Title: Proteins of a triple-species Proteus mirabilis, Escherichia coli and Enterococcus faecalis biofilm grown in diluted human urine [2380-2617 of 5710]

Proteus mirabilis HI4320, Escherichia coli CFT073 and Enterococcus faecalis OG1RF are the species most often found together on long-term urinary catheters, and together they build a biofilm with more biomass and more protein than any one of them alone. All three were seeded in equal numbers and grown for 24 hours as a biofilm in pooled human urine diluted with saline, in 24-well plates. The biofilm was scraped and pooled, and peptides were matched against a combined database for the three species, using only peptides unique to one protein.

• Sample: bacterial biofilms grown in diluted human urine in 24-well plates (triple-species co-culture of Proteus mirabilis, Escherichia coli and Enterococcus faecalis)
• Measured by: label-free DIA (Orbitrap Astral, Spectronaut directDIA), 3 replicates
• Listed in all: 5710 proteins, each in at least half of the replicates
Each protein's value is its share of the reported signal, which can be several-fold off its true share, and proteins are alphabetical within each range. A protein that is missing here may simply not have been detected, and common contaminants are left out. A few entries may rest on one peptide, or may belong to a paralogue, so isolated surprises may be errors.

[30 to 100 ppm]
{"gene_or_accession": "betB", "protein": "Betaine aldehyde dehydrogenase", "matched_species": "Escherichia coli"}
{"gene_or_accession": "cmoA", "protein": "Carboxy-S-adenosyl-L-methionine synthase", "matched_species": "Proteus mirabilis"}
{"gene_or_accession": "crl", "protein": "Sigma factor-binding protein Crl", "matched_species": "Escherichia coli"}
{"gene_or_accession": "dsdA", "protein": "D-serine dehydratase", "matched_species": "Escherichia coli"}
{"gene_or_accession": "fimC", "protein": "Chaperone protein FimC", "matched_species": "Escherichia coli"}
{"gene_or_accession": "glmU", "protein": "Bifunctional protein GlmU", "matched_species": "Escherichia coli"}
{"gene_or_accession": "kdsB", "protein": "3-deoxy-manno-octulosonate cytidylyltransferase", "matched_species": "Escherichia coli"}
{"gene_or_accession": "kdsD", "protein": "Arabinose 5-phosphate isomerase KdsD", "matched_species": "Escherichia coli"}
{"gene_or_accession": "ldh2", "protein": "L-lactate dehydrogenase 2", "matched_species": "Enterococcus faecalis"}
{"gene_or_accession": "mecA", "protein": "Adapter protein MecA", "matched_species": "Enterococcus faecalis"}
{"gene_or_accession": "moaC", "protein": "Cyclic pyranopterin monophosphate synthase", "matched_species": "Proteus mirabilis"}
{"gene_or_accession": "mutL", "protein": "DNA mismatch repair protein MutL", "matched_species": "Proteus mirabilis"}
{"gene_or_accession": "mutS", "protein": "DNA mismatch repair protein MutS", "matched_species": "Escherichia coli"}
{"gene_or_accession": "nhaA", "protein": "Na(+)/H(+) antiporter NhaA", "matched_species": "Proteus mirabilis"}
{"gene_or_accession": "pagP", "protein": "Lipid A acyltransferase PagP", "matched_species": "Proteus mirabilis"}
{"gene_or_accession": "plsY", "protein": "Glycerol-3-phosphate acyltransferase", "matched_species": "Proteus mirabilis"}
{"gene_or_accession": "pmfE", "protein": "Putative minor fimbrial subunit PmfE", "matched_species": "Proteus mirabilis"}
{"gene_or_accession": "PMI1003", "protein": "Probable phosphatase PMI1003", "matched_species": "Proteus mirabilis"}
{"gene_or_accession": "pth", "protein": "Peptidyl-tRNA hydrolase", "matched_species": "Proteus mirabilis"}
{"gene_or_accession": "rpsN", "protein": "Small ribosomal subunit protein uS14", "matched_species": "Proteus mirabilis"}
{"gene_or_accession": "solA", "protein": "N-methyl-L-tryptophan oxidase", "matched_species": "Escherichia coli"}
{"gene_or_accession": "torA", "protein": "Trimethylamine-N-oxide reductase 1", "matched_species": "Escherichia coli"}
{"gene_or_accession": "trpA", "protein": "Tryptophan synthase alpha chain", "matched_species": "Escherichia coli"}
{"gene_or_accession": "truD", "protein": "tRNA pseudouridine synthase D", "matched_species": "Proteus mirabilis"}
{"gene_or_accession": "uvrA", "protein": "UvrABC system protein A", "matched_species": "Escherichia coli"}
{"gene_or_accession": "WP_000004399.1", "protein": "crotonobetainyl-CoA hydratase", "matched_species": ""}
{"gene_or_accession": "WP_000014036.1", "protein": "Re/Si-specific NAD(P)(+) transhydrogenase subunit beta", "matched_species": ""}
{"gene_or_accession": "WP_000035479.1", "protein": "ferrichrome porin FhuA", "matched_species": ""}
{"gene_or_accession": "WP_000046300.1", "protein": "inorganic triphosphatase", "matched_species": ""}
{"gene_or_accession": "WP_000063221.1", "protein": "major capsid protein", "matched_species": ""}
{"gene_or_accession": "WP_000065646.1", "protein": "colibactin biosynthesis thioesterase ClbQ", "matched_species": ""}
{"gene_or_accession": "WP_000097574.1", "protein": "cell division protein CpoB", "matched_species": ""}
{"gene_or_accession": "WP_000100429.1", "protein": "NADPH-dependent 7-cyano-7-deazaguanine reductase QueF", "matched_species": ""}
{"gene_or_accession": "WP_000107380.1", "protein": "Ni/Fe-hydrogenase large subunit", "matched_species": ""}
{"gene_or_accession": "WP_000108995.1", "protein": "histidinol-phosphate transaminase", "matched_species": ""}
{"gene_or_accession": "WP_000116315.1", "protein": "23S rRNA (cytosine(1962)-C(5))-methyltransferase RlmI", "matched_species": ""}
{"gene_or_accession": "WP_000127356.1", "protein": "adenine phosphoribosyltransferase", "matched_species": ""}
{"gene_or_accession": "WP_000144359.1", "protein": "valine--pyruvate transaminase", "matched_species": ""}
{"gene_or_accession": "WP_000151242.1", "protein": "MHS family MFS transporter YdfJ", "matched_species": ""}
{"gene_or_accession": "WP_000183060.1", "protein": "UTP--glucose-1-phosphate uridylyltransferase GalF", "matched_species": ""}
{"gene_or_accession": "WP_000194829.1", "protein": "30S ribosomal protein S12 methylthiotransferase accessory factor YcaO", "matched_species": ""}
{"gene_or_accession": "WP_000195961.1", "protein": "serine-type D-Ala-D-Ala carboxypeptidase", "matched_species": ""}
{"gene_or_accession": "WP_000197686.1", "protein": "outer membrane protein assembly factor BamD", "matched_species": ""}
{"gene_or_accession": "WP_000226815.1", "protein": "GTP diphosphokinase", "matched_species": ""}
{"gene_or_accession": "WP_000239175.1", "protein": "envelope stress response activation lipoprotein NlpE", "matched_species": ""}
{"gene_or_accession": "WP_000285366.1", "protein": "sugar/pyridoxal phosphate phosphatase YigL", "matched_species": ""}
{"gene_or_accession": "WP_000290263.1", "protein": "thiosulfate/sulfate ABC transporter substrate-binding protein CysP", "matched_species": ""}
{"gene_or_accession": "WP_000301062.1", "protein": "TOBE domain-containing protein", "matched_species": ""}
{"gene_or_accession": "WP_000350265.1", "protein": "ribokinase", "matched_species": ""}
{"gene_or_accession": "WP_000361470.1", "protein": "HlyD family secretion protein", "matched_species": ""}
{"gene_or_accession": "WP_000393511.1", "protein": "NADH-quinone oxidoreductase subunit J", "matched_species": ""}
{"gene_or_accession": "WP_000419018.1", "protein": "SNF2-related protein", "matched_species": ""}
{"gene_or_accession": "WP_000421769.1", "protein": "dipeptidase PepE", "matched_species": ""}
{"gene_or_accession": "WP_000438650.1", "protein": "FCD domain-containing protein", "matched_species": ""}
{"gene_or_accession": "WP_000445548.1", "protein": "intermembrane transport protein PqiB", "matched_species": ""}
{"gene_or_accession": "WP_000448156.1", "protein": "glycerol-3-phosphate dehydrogenase", "matched_species": ""}
{"gene_or_accession": "WP_000460357.1", "protein": "ribosome rescue GTPase HflX", "matched_species": ""}
{"gene_or_accession": "WP_000462905.1", "protein": "DNA-binding transcriptional regulator Fis", "matched_species": ""}
{"gene_or_accession": "WP_000467180.1", "protein": "cytochrome o ubiquinol oxidase subunit I", "matched_species": ""}
{"gene_or_accession": "WP_000532923.1", "protein": "YebC/PmpR family DNA-binding transcriptional regulator", "matched_species": ""}
{"gene_or_accession": "WP_000534254.1", "protein": "AIDA repeat-containing protein", "matched_species": ""}
{"gene_or_accession": "WP_000567449.1", "protein": "hypothetical protein", "matched_species": ""}
{"gene_or_accession": "WP_000568142.1", "protein": "GNAT family N-acetyltransferase", "matched_species": ""}
{"gene_or_accession": "WP_000568275.1", "protein": "cytochrome d ubiquinol oxidase subunit II", "matched_species": ""}
{"gene_or_accession": "WP_000597756.1", "protein": "fimbrial protein", "matched_species": ""}
{"gene_or_accession": "WP_000617723.1", "protein": "cell division ATP-binding protein FtsE", "matched_species": ""}
{"gene_or_accession": "WP_000621329.1", "protein": "", "matched_species": ""}
{"gene_or_accession": "WP_000624375.1", "protein": "type 3 dihydrofolate reductase", "matched_species": ""}
{"gene_or_accession": "WP_000639816.1", "protein": "quercetin 2,3-dioxygenase", "matched_species": ""}
{"gene_or_accession": "WP_000671170.1", "protein": "Orn/Lys/Arg decarboxylase N-terminal domain-containing protein", "matched_species": ""}
{"gene_or_accession": "WP_000693755.1", "protein": "g-type lysoyme inhibitor PliG", "matched_species": ""}
{"gene_or_accession": "WP_000729155.1", "protein": "bifunctional methylenetetrahydrofolate dehydrogenase/methenyltetrahydrofolate cyclohydrolase FolD", "matched_species": ""}
{"gene_or_accession": "WP_000756548.1", "protein": "acid-activated periplasmic chaperone HdeA", "matched_species": ""}
{"gene_or_accession": "WP_000768220.1", "protein": "DEAD/DEAH box helicase family protein", "matched_species": ""}
{"gene_or_accession": "WP_000785920.1", "protein": "alanine transaminase", "matched_species": ""}
{"gene_or_accession": "WP_000792545.1", "protein": "", "matched_species": ""}
{"gene_or_accession": "WP_000818414.1", "protein": "polyamine aminopropyltransferase", "matched_species": ""}
{"gene_or_accession": "WP_000829498.1", "protein": "fumarate reductase iron-sulfur protein", "matched_species": ""}
{"gene_or_accession": "WP_000854450.1", "protein": "PTS fructose transporter subunit IIBC", "matched_species": ""}
{"gene_or_accession": "WP_000871498.1", "protein": "beta-glucosidase BglX", "matched_species": ""}
{"gene_or_accession": "WP_000874230.1", "protein": "", "matched_species": ""}
{"gene_or_accession": "WP_000875487.1", "protein": "protein CreA", "matched_species": ""}
{"gene_or_accession": "WP_000932839.1", "protein": "16S rRNA (guanine(527)-N(7))-methyltransferase RsmG", "matched_species": ""}
{"gene_or_accession": "WP_000934041.1", "protein": "ATP-dependent Clp protease ATP-binding subunit ClpA", "matched_species": ""}
{"gene_or_accession": "WP_000979874.1", "protein": "N-acetylneuraminate anomerase", "matched_species": ""}
{"gene_or_accession": "WP_000980604.1", "protein": "exodeoxyribonuclease I", "matched_species": ""}
{"gene_or_accession": "WP_000980738.1", "protein": "Tex family protein", "matched_species": ""}
{"gene_or_accession": "WP_000993444.1", "protein": "glycogen phosphorylase", "matched_species": ""}
{"gene_or_accession": "WP_001005448.1", "protein": "iron-sulfur cluster carrier protein ApbC", "matched_species": ""}
{"gene_or_accession": "WP_001018618.1", "protein": "flavodoxin FldA", "matched_species": ""}
{"gene_or_accession": "WP_001023115.1", "protein": "PTS N-acetyl glucosamine transporter subunit IIABC", "matched_species": ""}
{"gene_or_accession": "WP_001024185.1", "protein": "UDP-glucose 4-epimerase GalE", "matched_species": ""}
{"gene_or_accession": "WP_001025939.1", "protein": "DNA-binding transcriptional regulator OxyR", "matched_species": ""}
{"gene_or_accession": "WP_001034892.1", "protein": "siderophore enterobactin receptor FepA", "matched_species": ""}
{"gene_or_accession": "WP_001044673.1", "protein": "XcbB/CpsF family capsular polysaccharide biosynthesis protein", "matched_species": ""}
{"gene_or_accession": "WP_001156181.1", "protein": "rhodanese-like domain-containing protein", "matched_species": ""}
{"gene_or_accession": "WP_001159065.1", "protein": "glutamine ABC transporter permease GlnP", "matched_species": ""}
{"gene_or_accession": "WP_001163909.1", "protein": "aminobutyraldehyde dehydrogenase", "matched_species": ""}
{"gene_or_accession": "WP_001174481.1", "protein": "23S rRNA accumulation protein YceD", "matched_species": ""}
{"gene_or_accession": "WP_001176294.1", "protein": "GTP cyclohydrolase II", "matched_species": ""}
{"gene_or_accession": "WP_001194552.1", "protein": "long-chain acyl-CoA thioesterase FadM", "matched_species": ""}
{"gene_or_accession": "WP_001202164.1", "protein": "cysteine/glutathione ABC transporter ATP-binding protein/permease CydC", "matched_species": ""}
{"gene_or_accession": "WP_001219792.1", "protein": "UDP-N-acetylmuramate:L-alanyl-gamma-D-glutamyl-meso-diaminopimelate ligase", "matched_species": ""}
{"gene_or_accession": "WP_001227048.1", "protein": "glucuronide uptake porin UidC", "matched_species": ""}
{"gene_or_accession": "WP_001233350.1", "protein": "pantoate--beta-alanine ligase", "matched_species": ""}
{"gene_or_accession": "WP_001240584.1", "protein": "formate dehydrogenase N subunit beta", "matched_species": ""}
{"gene_or_accession": "WP_001273940.1", "protein": "galactarate dehydratase", "matched_species": ""}
{"gene_or_accession": "WP_001274021.1", "protein": "30S ribosomal protein S20", "matched_species": ""}
{"gene_or_accession": "WP_001280638.1", "protein": "putative adenosine monophosphate-protein transferase Fic", "matched_species": ""}
{"gene_or_accession": "WP_001281890.1", "protein": "DNA topoisomerase IV subunit A", "matched_species": ""}
{"gene_or_accession": "WP_001287374.1", "protein": "H-NS family nucleoid-associated regulatory protein", "matched_species": ""}
{"gene_or_accession": "WP_001291262.1", "protein": "class I chromate reductase YieF", "matched_species": ""}
{"gene_or_accession": "WP_001295237.1", "protein": "guanylate kinase", "matched_species": ""}
{"gene_or_accession": "WP_001295467.1", "protein": "phosphoribosylaminoimidazolesuccinocarboxamide synthase", "matched_species": ""}
{"gene_or_accession": "WP_001295770.1", "protein": "division/cell wall cluster transcriptional repressor MraZ", "matched_species": ""}
{"gene_or_accession": "WP_001295808.1", "protein": "DNA-binding transcriptional activator/c-di-GMP phosphodiesterase PdeL", "matched_species": ""}
{"gene_or_accession": "WP_001296288.1", "protein": "polyphosphate kinase 1", "matched_species": ""}
{"gene_or_accession": "WP_001296623.1", "protein": "septal ring assembly protein ZapB", "matched_species": ""}
{"gene_or_accession": "WP_001297976.1", "protein": "2-dehydro-3-deoxygluconokinase", "matched_species": ""}
{"gene_or_accession": "WP_001298314.1", "protein": "PTS N-acetylgalactosamine transporter subunit IID", "matched_species": ""}
{"gene_or_accession": "WP_001304419.1", "protein": "type I DNA topoisomerase", "matched_species": ""}
{"gene_or_accession": "WP_001305244.1", "protein": "CDP-diacylglycerol--serine O-phosphatidyltransferase", "matched_species": ""}
{"gene_or_accession": "WP_001357400.1", "protein": "orotidine-5'-phosphate decarboxylase", "matched_species": ""}
{"gene_or_accession": "WP_001443229.1", "protein": "lipoprotein", "matched_species": ""}
{"gene_or_accession": "WP_001620144.1", "protein": "", "matched_species": ""}
{"gene_or_accession": "WP_002354902.1", "protein": "PTS sugar transporter subunit IIC", "matched_species": ""}
{"gene_or_accession": "WP_002355337.1", "protein": "PTS sugar transporter subunit IIB", "matched_species": ""}
{"gene_or_accession": "WP_002356248.1", "protein": "transcription repressor NadR", "matched_species": ""}
{"gene_or_accession": "WP_002356377.1", "protein": "iron export ABC transporter permease subunit FetB", "matched_species": ""}
{"gene_or_accession": "WP_002356864.1", "protein": "VOC family protein", "matched_species": ""}
{"gene_or_accession": "WP_002357660.1", "protein": "metal-sulfur cluster assembly factor", "matched_species": ""}
{"gene_or_accession": "WP_002358821.1", "protein": "iron-containing alcohol dehydrogenase family protein", "matched_species": ""}
{"gene_or_accession": "WP_002359679.1", "protein": "MetQ/NlpA family ABC transporter substrate-binding protein", "matched_species": ""}
{"gene_or_accession": "WP_002360069.1", "protein": "Nramp family divalent metal transporter", "matched_species": ""}
{"gene_or_accession": "WP_002360381.1", "protein": "dipeptide epimerase", "matched_species": ""}
{"gene_or_accession": "WP_002361297.1", "protein": "DUF1700 domain-containing protein", "matched_species": ""}
{"gene_or_accession": "WP_002361834.1", "protein": "NUDIX hydrolase", "matched_species": ""}
{"gene_or_accession": "WP_002363973.1", "protein": "LacI family DNA-binding transcriptional regulator", "matched_species": ""}
{"gene_or_accession": "WP_002365061.1", "protein": "DUF975 family protein", "matched_species": ""}
{"gene_or_accession": "WP_002378063.1", "protein": "KDGP aldolase family protein", "matched_species": ""}
{"gene_or_accession": "WP_002379684.1", "protein": "inositol monophosphatase family protein", "matched_species": ""}
{"gene_or_accession": "WP_002386098.1", "protein": "LemA family protein", "matched_species": ""}
{"gene_or_accession": "WP_002391386.1", "protein": "", "matched_species": ""}
{"gene_or_accession": "WP_002413632.1", "protein": "", "matched_species": ""}
{"gene_or_accession": "WP_002413741.1", "protein": "", "matched_species": ""}
{"gene_or_accession": "WP_002413781.1", "protein": "", "matched_species": ""}
{"gene_or_accession": "WP_002413927.1", "protein": "", "matched_species": ""}
{"gene_or_accession": "WP_002414355.1", "protein": "kinase", "matched_species": ""}
{"gene_or_accession": "WP_004242804.1", "protein": "YdbL family protein", "matched_species": ""}
{"gene_or_accession": "WP_004243099.1", "protein": "envelope stress response membrane protein PspC", "matched_species": ""}
{"gene_or_accession": "WP_004243132.1", "protein": "ribonuclease T", "matched_species": ""}
{"gene_or_accession": "WP_004243230.1", "protein": "oligopeptide ABC transporter permease OppB", "matched_species": ""}
{"gene_or_accession": "WP_004243259.1", "protein": "selenide, water dikinase SelD", "matched_species": ""}
{"gene_or_accession": "WP_004243267.1", "protein": "peptide-methionine (R)-S-oxide reductase MsrB", "matched_species": ""}
{"gene_or_accession": "WP_004243412.1", "protein": "neutral zinc metallopeptidase", "matched_species": ""}
{"gene_or_accession": "WP_004243466.1", "protein": "sodium:alanine symporter family protein", "matched_species": ""}
{"gene_or_accession": "WP_004243735.1", "protein": "DedA family protein", "matched_species": ""}
{"gene_or_accession": "WP_004243756.1", "protein": "50S ribosomal protein L3 N(5)-glutamine methyltransferase", "matched_species": ""}
{"gene_or_accession": "WP_004243842.1", "protein": "ISC system 2Fe-2S type ferredoxin", "matched_species": ""}
{"gene_or_accession": "WP_004243899.1", "protein": "RNA polymerase sigma factor RpoE", "matched_species": ""}
{"gene_or_accession": "WP_004243964.1", "protein": "LutB/LldF family L-lactate oxidation iron-sulfur protein", "matched_species": ""}
{"gene_or_accession": "WP_004244135.1", "protein": "transcriptional regulator LeuO", "matched_species": ""}
{"gene_or_accession": "WP_004244471.1", "protein": "uridine diphosphate-N-acetylglucosamine-binding protein YvcK", "matched_species": ""}
{"gene_or_accession": "WP_004244477.1", "protein": "Bax inhibitor-1/YccA family protein", "matched_species": ""}
{"gene_or_accession": "WP_004244480.1", "protein": "ATP-binding cassette domain-containing protein", "matched_species": ""}
{"gene_or_accession": "WP_004244498.1", "protein": "TIGR00730 family Rossman fold protein", "matched_species": ""}
{"gene_or_accession": "WP_004244597.1", "protein": "chromosome partition protein MukF", "matched_species": ""}
{"gene_or_accession": "WP_004245034.1", "protein": "DUF2526 family protein", "matched_species": ""}
{"gene_or_accession": "WP_004245040.1", "protein": "multicopper oxidase CueO", "matched_species": ""}
{"gene_or_accession": "WP_004245054.1", "protein": "C4-dicarboxylate transporter DcuC", "matched_species": ""}
{"gene_or_accession": "WP_004245134.1", "protein": "zinc ribbon domain-containing protein YjdM", "matched_species": ""}
{"gene_or_accession": "WP_004245188.1", "protein": "TonB system transport protein ExbD", "matched_species": ""}
{"gene_or_accession": "WP_004245252.1", "protein": "16S rRNA (cytidine(1402)-2'-O)-methyltransferase", "matched_species": ""}
{"gene_or_accession": "WP_004245290.1", "protein": "outer membrane-stress sensor serine endopeptidase DegS", "matched_species": ""}
{"gene_or_accession": "WP_004245298.1", "protein": "phospholipid ABC transporter ATP-binding protein MlaF", "matched_species": ""}
{"gene_or_accession": "WP_004245441.1", "protein": "GntR family transcriptional regulator", "matched_species": ""}
{"gene_or_accession": "WP_004245488.1", "protein": "YqcC family protein", "matched_species": ""}
{"gene_or_accession": "WP_004245498.1", "protein": "transcriptional regulator GcvA", "matched_species": ""}
{"gene_or_accession": "WP_004245585.1", "protein": "DNA primase", "matched_species": ""}
{"gene_or_accession": "WP_004245667.1", "protein": "DNA repair protein RadA", "matched_species": ""}
{"gene_or_accession": "WP_004245714.1", "protein": "NAD(P)H-binding protein", "matched_species": ""}
{"gene_or_accession": "WP_004245904.1", "protein": "zinc uptake transcriptional repressor Zur", "matched_species": ""}
{"gene_or_accession": "WP_004246142.1", "protein": "acetolactate synthase large subunit", "matched_species": ""}
{"gene_or_accession": "WP_004246366.1", "protein": "acetolactate synthase 2 small subunit", "matched_species": ""}
{"gene_or_accession": "WP_004246603.1", "protein": "transcriptional regulator AsnC", "matched_species": ""}
{"gene_or_accession": "WP_004246759.1", "protein": "OsmC family protein", "matched_species": ""}
{"gene_or_accession": "WP_004246841.1", "protein": "dipeptide ABC transporter permease DppB", "matched_species": ""}
{"gene_or_accession": "WP_004246936.1", "protein": "Trk system potassium transporter TrkA", "matched_species": ""}
{"gene_or_accession": "WP_004247090.1", "protein": "endolytic transglycosylase MltG", "matched_species": ""}
{"gene_or_accession": "WP_004247580.1", "protein": "amidohydrolase", "matched_species": ""}
{"gene_or_accession": "WP_004247817.1", "protein": "exodeoxyribonuclease I", "matched_species": ""}
{"gene_or_accession": "WP_004248106.1", "protein": "stress response translation initiation inhibitor YciH", "matched_species": ""}
{"gene_or_accession": "WP_004248301.1", "protein": "sugar-phosphatase", "matched_species": ""}
{"gene_or_accession": "WP_004248929.1", "protein": "FAD-dependent oxidoreductase", "matched_species": ""}
{"gene_or_accession": "WP_004249124.1", "protein": "sulfurtransferase complex subunit TusC", "matched_species": ""}
{"gene_or_accession": "WP_004249673.1", "protein": "DNA helicase Rep", "matched_species": ""}
{"gene_or_accession": "WP_004249706.1", "protein": "cystathionine gamma-synthase", "matched_species": ""}
{"gene_or_accession": "WP_004250107.1", "protein": "4-hydroxybenzoate octaprenyltransferase", "matched_species": ""}
{"gene_or_accession": "WP_004250112.1", "protein": "spermidine/putrescine ABC transporter permease PotB", "matched_species": ""}
{"gene_or_accession": "WP_004250217.1", "protein": "3',5'-cyclic-AMP phosphodiesterase", "matched_species": ""}
{"gene_or_accession": "WP_004250285.1", "protein": "lysophospholipid acyltransferase family protein", "matched_species": ""}
{"gene_or_accession": "WP_004250914.1", "protein": "DNA topoisomerase III", "matched_species": ""}
{"gene_or_accession": "WP_004251102.1", "protein": "transferase", "matched_species": ""}
{"gene_or_accession": "WP_004252518.1", "protein": "EfeM/EfeO family lipoprotein", "matched_species": ""}
{"gene_or_accession": "WP_012367469.1", "protein": "thiamine-phosphate kinase", "matched_species": ""}
{"gene_or_accession": "WP_012367518.1", "protein": "IucA/IucC family protein", "matched_species": ""}
{"gene_or_accession": "WP_012367569.1", "protein": "sigma factor-binding protein Crl", "matched_species": ""}
{"gene_or_accession": "WP_012367655.1", "protein": "", "matched_species": ""}
{"gene_or_accession": "WP_012367689.1", "protein": "bifunctional phosphoribosyl-AMP cyclohydrolase/phosphoribosyl-ATP diphosphatase HisIE", "matched_species": ""}
{"gene_or_accession": "WP_012367709.1", "protein": "filamentous hemagglutinin N-terminal domain-containing protein", "matched_species": ""}
{"gene_or_accession": "WP_012367767.1", "protein": "lipoprotein-releasing ABC transporter permease subunit LolC", "matched_species": ""}
{"gene_or_accession": "WP_012368044.1", "protein": "N-acetylmuramoyl-L-alanine amidase", "matched_species": ""}
{"gene_or_accession": "WP_012368109.1", "protein": "bifunctional tetrahydrofolate synthase/dihydrofolate synthase", "matched_species": ""}
{"gene_or_accession": "WP_012368112.1", "protein": "phosphohistidine phosphatase SixA", "matched_species": ""}
{"gene_or_accession": "WP_012368203.1", "protein": "hypothetical protein", "matched_species": ""}
{"gene_or_accession": "WP_012368237.1", "protein": "", "matched_species": ""}
{"gene_or_accession": "WP_012368325.1", "protein": "", "matched_species": ""}
{"gene_or_accession": "WP_012368508.1", "protein": "elongation factor Tu", "matched_species": ""}
{"gene_or_accession": "WP_012368536.1", "protein": "oxygen-independent coproporphyrinogen III oxidase", "matched_species": ""}
{"gene_or_accession": "WP_012368559.1", "protein": "", "matched_species": ""}
{"gene_or_accession": "WP_012368608.1", "protein": "", "matched_species": ""}
{"gene_or_accession": "WP_012368660.1", "protein": "ADP-heptose--LPS heptosyltransferase RfaF", "matched_species": ""}
{"gene_or_accession": "WP_012368773.1", "protein": "", "matched_species": ""}
{"gene_or_accession": "WP_012368813.1", "protein": "2OG-Fe dioxygenase family protein", "matched_species": ""}
{"gene_or_accession": "WP_012368902.1", "protein": "addiction module antidote protein", "matched_species": ""}
{"gene_or_accession": "WP_012368911.1", "protein": "hypothetical protein", "matched_species": ""}
{"gene_or_accession": "WP_014524934.1", "protein": "", "matched_species": ""}
{"gene_or_accession": "WP_014525046.1", "protein": "", "matched_species": ""}
{"gene_or_accession": "WP_021528706.1", "protein": "", "matched_species": ""}
{"gene_or_accession": "WP_021549260.1", "protein": "", "matched_species": ""}
{"gene_or_accession": "WP_024182229.1", "protein": "", "matched_species": ""}
{"gene_or_accession": "WP_041707118.1", "protein": "", "matched_species": ""}
{"gene_or_accession": "WP_041707154.1", "protein": "UvrD-helicase domain-containing protein", "matched_species": ""}
{"gene_or_accession": "WP_232504893.1", "protein": "", "matched_species": ""}
{"gene_or_accession": "ybeY", "protein": "Endoribonuclease YbeY", "matched_species": "Proteus mirabilis"}
{"gene_or_accession": "yceF", "protein": "7-methyl-GTP pyrophosphatase", "matched_species": "Escherichia coli"}
{"gene_or_accession": "yiaD", "protein": "Probable lipoprotein YiaD", "matched_species": "Escherichia coli"}
{"gene_or_accession": "zipA", "protein": "Cell division protein ZipA", "matched_species": "Escherichia coli"}